Lipoprotein (BP2818), Bordetella pertussis

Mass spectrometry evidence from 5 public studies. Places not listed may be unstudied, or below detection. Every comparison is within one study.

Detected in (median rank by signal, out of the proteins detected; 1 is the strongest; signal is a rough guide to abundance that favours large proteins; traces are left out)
• cultured cells [#180 of 1500 (4 studies, 110 to 300)]

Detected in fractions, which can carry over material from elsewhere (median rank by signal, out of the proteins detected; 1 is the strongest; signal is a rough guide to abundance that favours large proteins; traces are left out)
• cultured cells, culture medium [#46 of 710 (1 study)]

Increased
• Bordetella pertussis Tohama I cells from batch bioreactor cultures in chemically defined Stainer-Scholte-derived medium; 18 h 45 min vs 12 h of batch culture: 1.8x (n=3)